Zbtb3 Zinc finger and BTB domain-containing protein 3 in Mus musculus

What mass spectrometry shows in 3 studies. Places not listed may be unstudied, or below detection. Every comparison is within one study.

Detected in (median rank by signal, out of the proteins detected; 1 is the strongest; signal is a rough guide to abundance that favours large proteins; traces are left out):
round spermatids — rank 4400 of 7000 (1 study)

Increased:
zygotene vs leptotene spermatocytes [sorted male germ cells from mouse testis]: 4.4x (n=3)

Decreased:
TLR9 ligand added vs none, in Rock1 knockout B cells stimulated with anti-IgM and anti-CD40 [splenic CD23+ B cells from mice, purified and stimulated in vitro]: 1.3x (n=4)

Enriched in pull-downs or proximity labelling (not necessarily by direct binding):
APEX2-CDK3 proximity labeling vs control AAV [biotin-phenol proximity-labeled streptavidin pull-downs from AAV-infected primary mouse cortical neurons]: quantified only in APEX2-CDK3 (n=3)